# Isoform of F7CNK7, Canopy FGF signaling regulator 3 (CNPY3) in Equus caballus

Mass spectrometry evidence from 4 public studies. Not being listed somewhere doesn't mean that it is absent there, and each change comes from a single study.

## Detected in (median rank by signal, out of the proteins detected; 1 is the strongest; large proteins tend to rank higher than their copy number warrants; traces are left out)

  myofibroblasts: #1200 of 3200 (1 study)
  left atrium: #1800 of 3100 (1 study)
  superficial digital flexor tendon: #2300 of 4600 (1 study)
  common digital extensor tendon: #2400 of 3800 (1 study)
  right atrium: #2400 of 3900 (2 studies, 1600 to 3300)
  left ventricle: #2400 of 3600 (2 studies, 1700 to 3100)
  right ventricle: #3100 of 4600 (1 study)